PRPF8, Pre-mRNA processing factor 8 in Canis lupus

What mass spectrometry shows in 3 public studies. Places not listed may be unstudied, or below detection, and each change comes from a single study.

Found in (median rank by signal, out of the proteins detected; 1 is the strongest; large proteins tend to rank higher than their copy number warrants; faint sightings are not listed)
• endothelial colony-forming cells [no. 320 of 7200 (1 study)]
• mammary tumor [no. 770 of 2000 (1 study)]

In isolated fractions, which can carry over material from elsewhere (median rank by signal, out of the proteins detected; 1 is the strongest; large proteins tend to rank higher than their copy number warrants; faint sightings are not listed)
• dog uterine stromal cells, extracellular vesicles [no. 540 of 2200 (1 study)]